# P4HA1 (Procollagen-proline 4-dioxygenase) in Sus scrofa

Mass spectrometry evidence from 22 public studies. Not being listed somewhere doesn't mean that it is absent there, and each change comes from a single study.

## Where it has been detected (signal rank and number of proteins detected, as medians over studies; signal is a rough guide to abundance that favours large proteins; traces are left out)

anterior pituitary cells	#310 of 6400 (1 study)
granulosa cells	#250 of 3700 (2 studies, 160 to 340)
endometrium	#330 of 5100 (1 study)
articular cartilage	#130 of 520 (1 study)
pancreatic ductal organoids	#740 of 8300 (1 study)
airway leukocytes	#520 of 2400 (1 study)
longissimus dorsi muscle	#970 of 5100 (1 study)
breast	#760 of 2200 (1 study)
left atrium	#1500 of 5200 (1 study)
right atrium	#1600 of 5200 (1 study)
right ventricle	#1600 of 5000 (1 study)
left ventricle	#1700 of 5000 (1 study)
lung	#1600 of 4200 (2 studies, 860 to 2400)
IPEC-J2 cells (Sus scrofa with Salmonella enterica)	#1200 of 2100 (1 study)
pancreas	#2200 of 6000 (1 study)
IPEC-J2 cells	#1400 of 2000 (1 study)
liver	#2400 of 5600 (1 study)
skeletal muscle	#1800 of 3000 (1 study)
stomach fundus	#1700 of 2400 (1 study)
lung upper lobe	#1900 of 2900 (1 study)
lung lower lobe	#2000 of 3200 (1 study)
heart left ventricle	#2300 of 3500 (1 study)
lung	#2600 of 4600 (1 study)
cecum	#2300 of 3500 (1 study)
kidney	#2300 of 3300 (1 study)
duodenum	#2400 of 3500 (1 study)
pituitary gland	#3700 of 6400 (1 study)

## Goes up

skeletal muscle (tibialis cranialis) of 3.5-month-old pigs; Duchenne muscular dystrophy model (DMD exon 52 deletion) vs wild type: 1.9× (n=3)

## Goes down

backfat of Ningxiang barrow pigs; 240 days vs 60 days of age: 1.7× (n=3)
backfat of Ningxiang barrow pigs; 360 days vs 60 days of age: 1.8× (n=3)
longissimus dorsi muscle of large-body Lijiang pigs; 6 months vs 0 months old, large-body Lijiang pigs: 3.4× (n=3)
longissimus dorsi muscle of small-body Lijiang pigs; 6 months vs 0 months old, small-body Lijiang pigs: 3× (n=3)